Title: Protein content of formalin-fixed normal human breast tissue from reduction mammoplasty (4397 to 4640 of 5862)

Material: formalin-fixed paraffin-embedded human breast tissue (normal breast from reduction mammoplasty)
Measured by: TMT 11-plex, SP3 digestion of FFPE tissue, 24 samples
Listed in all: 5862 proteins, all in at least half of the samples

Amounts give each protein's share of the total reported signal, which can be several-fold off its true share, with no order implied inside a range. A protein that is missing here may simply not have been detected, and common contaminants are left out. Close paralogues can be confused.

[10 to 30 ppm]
AAAS (Aladin) [Q9NRG9]
ADAM17 (Disintegrin and metalloproteinase domain-containing protein 17) [P78536]
AIF1L (Allograft inflammatory factor 1-like) [Q9BQI0]
AKT1S1 (Proline-rich AKT1 substrate 1) [Q96B36]
ALG2 (Alpha-1,3/1,6-mannosyltransferase ALG2) [Q9H553]
ANKLE2 (Ankyrin repeat and LEM domain-containing protein 2) [Q86XL3]
AP1S2 (AP-1 complex subunit sigma-2) [P56377]
ARHGEF18 (Rho guanine nucleotide exchange factor 18) [Q6ZSZ5]
ARL14EP (ARL14 effector protein) [Q8N8R7]
ARMCX2 (Armadillo repeat-containing X-linked protein 2) [Q7L311]
ARPP19 (cAMP-regulated phosphoprotein 19) [P56211]
ATG4B (Cysteine protease ATG4B) [Q9Y4P1]
BABAM2 (BRISC and BRCA1-A complex member 2) [Q9NXR7]
BACC1 (BPTF-associated chromatin complex component 1) [Q8IXM2]
BAG5 (BAG family molecular chaperone regulator 5) [Q9UL15]
BBOX1 (Gamma-butyrobetaine dioxygenase) [O75936]
BBX (HMG box transcription factor BBX) [Q8WY36]
BCAS3 (BCAS3 microtubule associated cell migration factor) [Q9H6U6]
BCL7C (B-cell CLL/lymphoma 7 protein family member C) [Q8WUZ0]
BRAP (BRCA1-associated protein) [Q7Z569]
BRD1 (Bromodomain-containing protein 1) [O95696]
BUD23 (18S rRNA (guanine-N(7))-methyltransferase) [O43709]
C19orf47 (Uncharacterized protein C19orf47) [Q8N9M1]
C5orf24 (UPF0461 protein C5orf24) [Q7Z6I8]
CBSL (Cystathionine beta-synthase-like protein) [P0DN79]
CCDC91 (Coiled-coil domain-containing protein 91) [Q7Z6B0]
CCN1 (CCN family member 1) [O00622]
CCZ1B (Vacuolar fusion protein CCZ1 homolog B) [P86790]
CD79A (B-cell antigen receptor complex-associated protein alpha chain) [P11912]
CDC23 (Cell division cycle protein 23 homolog) [Q9UJX2]
CDC42EP1 (Cdc42 effector protein 1) [Q00587]
CDK7 (Cyclin-dependent kinase 7) [P50613]
CGAS (Cyclic GMP-AMP synthase) [Q8N884]
CHAF1B (Chromatin assembly factor 1 subunit B) [Q13112]
CHCHD6 (MICOS complex subunit MIC25) [Q9BRQ6]
CHEK2 (Serine/threonine-protein kinase Chk2) [O96017]
CIAO3 (Cytosolic iron-sulfur assembly component 3) [Q9H6Q4]
CLDN4 (Claudin-4) [O14493]
CLMN (Calmin) [Q96JQ2]
CLN5 (Bis(monoacylglycero)phosphate synthase CLN5) [O75503]
CLP1 (Polyribonucleotide 5'-hydroxyl-kinase Clp1) [Q92989]
CLYBL (Citramalyl-CoA lyase, mitochondrial) [Q8N0X4]
CNOT10 (CCR4-NOT transcription complex subunit 10) [Q9H9A5]
CNOT9 (CCR4-NOT transcription complex subunit 9) [Q92600]
CNPY4 (Protein canopy homolog 4) [Q8N129]
COMMD4 (COMM domain-containing protein 4) [Q9H0A8]
CORO2A (Coronin-2A) [Q92828]
CPNE2 (Copine-2) [Q96FN4]
CPSF4 (Cleavage and polyadenylation specificity factor subunit 4) [O95639]
CTSH (Pro-cathepsin H) [P09668]
CYFIP2 (Cytoplasmic FMR1-interacting protein 2) [Q96F07]
CYP20A1 (Cytochrome P450 20A1) [Q6UW02]
CYTH2 (Cytohesin-2) [Q99418]
DCUN1D5 (DCN1-like protein 5) [Q9BTE7]
DDX20 (Probable ATP-dependent RNA helicase DDX20) [Q9UHI6]
DDX31 (ATP-dependent DNA helicase DDX31) [Q9H8H2]
DNM1 (Dynamin-1) [Q05193]
DNMT3B (DNA (cytosine-5)-methyltransferase 3B) [Q9UBC3]
DOCK11 (Dedicator of cytokinesis protein 11) [Q5JSL3]
DPH5 (Diphthine methyl ester synthase) [Q9H2P9]
DRAP1 (Dr1-associated corepressor) [Q14919]
DSN1 (Kinetochore-associated protein DSN1 homolog) [Q9H410]
DUSP12 (Dual specificity protein phosphatase 12) [Q9UNI6]
EDC3 (Enhancer of mRNA-decapping protein 3) [Q96F86]
EPDR1 (Mammalian ependymin-related protein 1) [Q9UM22]
EPHB3 (Ephrin type-B receptor 3) [P54753]
EPM2AIP1 (EPM2A-interacting protein 1) [Q7L775]
EPS8L1 (Epidermal growth factor receptor kinase substrate 8-like protein 1) [Q8TE68]
ERBIN (Erbin) [Q96RT1]
F10 (Coagulation factor X) [P00742]
FARS2 (Phenylalanine--tRNA ligase, mitochondrial) [O95363]
FBXO3 (F-box only protein 3) [Q9UK99]
FCSK (L-fucose kinase) [Q8N0W3]
FNTA (Protein farnesyltransferase/geranylgeranyltransferase type-1 subunit alpha) [P49354]
FPGT (Fucose-1-phosphate guanylyltransferase) [O14772]
FYB1 (FYN-binding protein 1) [O15117]
GALNS (N-acetylgalactosamine-6-sulfatase) [P34059]
GALNT3 (Polypeptide N-acetylgalactosaminyltransferase 3) [Q14435]
GFRA1 (GDNF family receptor alpha-1) [P56159]
GMEB2 (Glucocorticoid modulatory element-binding protein 2) [Q9UKD1]
GNAI1 (Guanine nucleotide-binding protein G(i) subunit alpha-1) [P63096]
GNE (Bifunctional UDP-N-acetylglucosamine 2-epimerase/N-acetylmannosamine kinase) [Q9Y223]
GPATCH4 (G patch domain-containing protein 4) [Q5T3I0]
GPX7 (Glutathione peroxidase 7) [Q96SL4]
GTF2H4 (General transcription factor IIH subunit 4) [Q92759]
HGH1 (Protein HGH1 homolog) [Q9BTY7]
HLA-DPB1 (HLA class II histocompatibility antigen, DP beta 1 chain) [P04440]
HLA-E (HLA class I histocompatibility antigen, alpha chain E) [P13747]
HOMER3 (Homer protein homolog 3) [Q9NSC5]
HSD17B11 (Estradiol 17-beta-dehydrogenase 11) [Q8NBQ5]
IFIH1 (Interferon-induced helicase C domain-containing protein 1) [Q9BYX4]
IFNG (Interferon gamma) [P01579]
IGHD (Immunoglobulin heavy constant delta) [P01880]
IGLV1-47 (Immunoglobulin lambda variable 1-47) [P01700]
IKBKB (Inhibitor of nuclear factor kappa-B kinase subunit beta) [O14920]
INTS10 (Integrator complex subunit 10) [Q9NVR2]
INTS8 (Integrator complex subunit 8) [Q75QN2]
ISCA1 (Iron-sulfur cluster assembly 1 homolog, mitochondrial) [Q9BUE6]
ISCU (Iron-sulfur cluster assembly enzyme ISCU) [Q9H1K1]
ISG20 (Interferon-stimulated gene 20 kDa protein) [Q96AZ6]
JUNB (Transcription factor JunB) [P17275]
KIF11 (Kinesin-like protein KIF11) [P52732]
KLHDC4 (Kelch domain-containing protein 4) [Q8TBB5]
L1CAM (Neural cell adhesion molecule L1) [P32004]
LAMTOR3 (Ragulator complex protein LAMTOR3) [Q9UHA4]
LENG8 (Leukocyte receptor cluster member 8) [Q96PV6]
LIMD1 (LIM domain-containing protein 1) [Q9UGP4]
LLGL1 (Lethal(2) giant larvae protein homolog 1) [Q15334]
LPGAT1 (Acyl-CoA:lysophosphatidylglycerol acyltransferase 1) [Q92604]
LRRC41 (Leucine-rich repeat-containing protein 41) [Q15345]
MAD2L1 (Mitotic spindle assembly checkpoint protein MAD2A) [Q13257]
MAGEB2 (Melanoma-associated antigen B2) [O15479]
MARK3 (MAP/microtubule affinity-regulating kinase 3) [P27448]
MDM2 (E3 ubiquitin-protein ligase Mdm2) [Q00987]
MED25 (Mediator of RNA polymerase II transcription subunit 25) [Q71SY5]
MELK (Maternal embryonic leucine zipper kinase) [Q14680]
METTL16 (RNA N(6)-adenosine-methyltransferase METTL16) [Q86W50]
MFSD10 (Major facilitator superfamily domain-containing protein 10) [Q14728]
MGMT (Methylated-DNA--protein-cysteine methyltransferase) [P16455]
MICAL3 ([F-actin]-monooxygenase MICAL3) [Q7RTP6]
MRPL18 (Large ribosomal subunit protein uL18m) [Q9H0U6]
MRPL20 (Large ribosomal subunit protein bL20m) [Q9BYC9]
MRPS14 (Small ribosomal subunit protein uS14m) [O60783]
MRPS21 (Small ribosomal subunit protein bS21m) [P82921]
MSRA (Mitochondrial peptide methionine sulfoxide reductase) [Q9UJ68]
MSTO1 (Protein misato homolog 1) [Q9BUK6]
MTA3 (Metastasis-associated protein MTA3) [Q9BTC8]
MUCL1 (Mucin-like protein 1) [Q96DR8]
MVB12A (Multivesicular body subunit 12A) [Q96EY5]
MYO5B (Unconventional myosin-Vb) [Q9ULV0]
NCKAP1L (Nck-associated protein 1-like) [P55160]
NDUFB6 (NADH dehydrogenase [ubiquinone] 1 beta subcomplex subunit 6) [O95139]
NEU1 (Sialidase-1) [Q99519]
NFXL1 (NF-X1-type zinc finger protein NFXL1) [Q6ZNB6]
NGLY1 (Peptide-N(4)-(N-acetyl-beta-glucosaminyl)asparagine amidase) [Q96IV0]
NOC4L (Nucleolar complex protein 4 homolog) [Q9BVI4]
NOL11 (Nucleolar protein 11) [Q9H8H0]
NOTCH2 (Neurogenic locus notch homolog protein 2) [Q04721]
NPC1 (NPC intracellular cholesterol transporter 1) [O15118]
NR2C2 (Nuclear receptor subfamily 2 group C member 2) [P49116]
NR2C2AP (Nuclear receptor 2C2-associated protein) [Q86WQ0]
NRM (Nurim) [Q8IXM6]
NSD3 (Histone-lysine N-methyltransferase NSD3) [Q9BZ95]
NTMT1 (N-terminal Xaa-Pro-Lys N-methyltransferase 1) [Q9BV86]
NUDT9 (ADP-ribose pyrophosphatase, mitochondrial) [Q9BW91]
OARD1 (ADP-ribose glycohydrolase OARD1) [Q9Y530]
ORC2 (Origin recognition complex subunit 2) [Q13416]
ORC3 (Origin recognition complex subunit 3) [Q9UBD5]
OSBPL2 (Oxysterol-binding protein-related protein 2) [Q9H1P3]
OSBPL3 (Oxysterol-binding protein-related protein 3) [Q9H4L5]
OTUD7B (OTU domain-containing protein 7B) [Q6GQQ9]
PAGE2 (P antigen family member 2) [Q7Z2X7]
PANK2 (Pantothenate kinase 2, mitochondrial) [Q9BZ23]
PDCL3 (Phosducin-like protein 3) [Q9H2J4]
PHKG2 (Phosphorylase b kinase gamma catalytic chain, liver/testis isoform) [P15735]
PHYKPL (5-phosphohydroxy-L-lysine phospho-lyase) [Q8IUZ5]
PI4KB (Phosphatidylinositol 4-kinase beta) [Q9UBF8]
PIGK (GPI-anchor transamidase) [Q92643]
PLCH1 (1-phosphatidylinositol 4,5-bisphosphate phosphodiesterase eta-1) [Q4KWH8]
PLSCR1 (Phospholipid scramblase 1) [O15162]
POLD2 (DNA polymerase delta subunit 2) [P49005]
POLG2 (DNA polymerase subunit gamma-2) [Q9UHN1]
POLR1D (DNA-directed RNA polymerases I and III subunit RPAC2) [P0DPB6]
PON2 (Serum paraoxonase/arylesterase 2) [Q15165]
POTEKP (Putative beta-actin-like protein 3) [Q9BYX7]
POU2F1 (POU domain, class 2, transcription factor 1) [P14859]
PPFIBP2 (Liprin-beta-2) [Q8ND30]
PRKG1 (cGMP-dependent protein kinase 1) [Q13976]
PRMT3 (Protein arginine N-methyltransferase 3) [O60678]
PRORP (Mitochondrial ribonuclease P catalytic subunit) [O15091]
PRUNE1 (Exopolyphosphatase PRUNE1) [Q86TP1]
PTBP2 (Polypyrimidine tract-binding protein 2) [Q9UKA9]
PTPN2 (Tyrosine-protein phosphatase non-receptor type 2) [P17706]
Q6ZSR9 (Uncharacterized protein FLJ45252)
RAB30 (Ras-related protein Rab-30) [Q15771]
RARS2 (Probable arginine--tRNA ligase, mitochondrial) [Q5T160]
RASIP1 (Ras-interacting protein 1) [Q5U651]
RASSF2 (Ras association domain-containing protein 2) [P50749]
RBM19 (Probable RNA-binding protein 19) [Q9Y4C8]
REEP3 (Receptor expression-enhancing protein 3) [Q6NUK4]
RHOT1 (Mitochondrial Rho GTPase 1) [Q8IXI2]
RING1 (E3 ubiquitin-protein ligase RING1) [Q06587]
RNGTT (mRNA-capping enzyme) [O60942]
RPP38 (Ribonuclease P protein subunit p38) [P78345]
RPTOR (Regulatory-associated protein of mTOR) [Q8N122]
RRAGB (Ras-related GTP-binding protein B) [Q5VZM2]
RREB1 (Ras-responsive element-binding protein 1) [Q92766]
RWDD1 (RWD domain-containing protein 1) [Q9H446]
RXRB (Retinoic acid receptor RXR-beta) [P28702]
SDC4 (Syndecan-4) [P31431]
SDF2 (Stromal cell-derived factor 2) [Q99470]
SETDB1 (Histone-lysine N-methyltransferase SETDB1) [Q15047]
SETMAR (Histone-lysine N-methyltransferase SETMAR) [Q53H47]
SETX (Probable helicase senataxin) [Q7Z333]
SFT2D2 (Vesicle transport protein SFT2B) [O95562]
SGCD (Delta-sarcoglycan) [Q92629]
SH2B3 (SH2B adapter protein 3) [Q9UQQ2]
SLAIN2 (SLAIN motif-containing protein 2) [Q9P270]
SLC27A4 (Long-chain fatty acid transport protein 4) [Q6P1M0]
SLC39A14 (Metal cation symporter ZIP14) [Q15043]
SLC44A1 (Choline transporter-like protein 1) [Q8WWI5]
SMAD2 (Mothers against decapentaplegic homolog 2) [Q15796]
SMARCAD1 (SWI/SNF-related matrix-associated actin-dependent regulator of chromatin subfamily A containing DEAD/H box 1) [Q9H4L7]
SMARCD1 (SWI/SNF-related matrix-associated actin-dependent regulator of chromatin subfamily D member 1) [Q96GM5]
SPG21 (Maspardin) [Q9NZD8]
STX18 (Syntaxin-18) [Q9P2W9]
SUOX (Sulfite oxidase, mitochondrial) [P51687]
SYVN1 (E3 ubiquitin-protein ligase synoviolin) [Q86TM6]
TAB1 (TGF-beta-activated kinase 1 and MAP3K7-binding protein 1) [Q15750]
TAOK1 (Serine/threonine-protein kinase TAO1) [Q7L7X3]
TASOR (Protein TASOR) [Q9UK61]
TBC1D23 (TBC1 domain family member 23) [Q9NUY8]
TMED1 (Transmembrane emp24 domain-containing protein 1) [Q13445]
TMEM205 (Transmembrane protein 205) [Q6UW68]
TMEM245 (Transmembrane protein 245) [Q9H330]
TMEM63A (Mechanosensitive cation channel TMEM63A) [O94886]
TMEM87A (Transmembrane protein 87A) [Q8NBN3]
TMX4 (Thioredoxin-related transmembrane protein 4) [Q9H1E5]
TRAM1 (Translocating chain-associated membrane protein 1) [Q15629]
TRAPPC8 (Trafficking protein particle complex subunit 8) [Q9Y2L5]
TRAPPC9 (Trafficking protein particle complex subunit 9) [Q96Q05]
TSC22D1 (TSC22 domain family protein 1) [Q15714]
TSSC4 (U5 small nuclear ribonucleoprotein TSSC4) [Q9Y5U2]
TTC38 (Tetratricopeptide repeat protein 38) [Q5R3I4]
UBE2Q1 (Ubiquitin-conjugating enzyme E2 Q1) [Q7Z7E8]
UNC119 (Protein unc-119 homolog A) [Q13432]
UTP4 (U3 small nucleolar RNA-associated protein 4 homolog) [Q969X6]
VEZF1 (Vascular endothelial zinc finger 1) [Q14119]
VPS25 (Vacuolar protein-sorting-associated protein 25) [Q9BRG1]
VPS26B (Vacuolar protein sorting-associated protein 26B) [Q4G0F5]
VSIR (V-type immunoglobulin domain-containing suppressor of T-cell activation) [Q9H7M9]
VTCN1 (V-set domain-containing T-cell activation inhibitor 1) [Q7Z7D3]
WDR48 (WD repeat-containing protein 48) [Q8TAF3]
WDR55 (WD repeat-containing protein 55) [Q9H6Y2]
XPO4 (Exportin-4) [Q9C0E2]
XYLB (Xylulose kinase) [O75191]
YIPF4 (Protein YIPF4) [Q9BSR8]
YME1L1 (ATP-dependent zinc metalloprotease YME1L1) [Q96TA2]
ZFAND1 (AN1-type zinc finger protein 1) [Q8TCF1]
ZGPAT (Zinc finger CCCH-type with G patch domain-containing protein) [Q8N5A5]
ZNF148 (Zinc finger protein 148) [Q9UQR1]
ZNF24 (Zinc finger protein 24) [P17028]
ZNF687 (Zinc finger protein 687) [Q8N1G0]
ZNF830 (Zinc finger protein 830) [Q96NB3]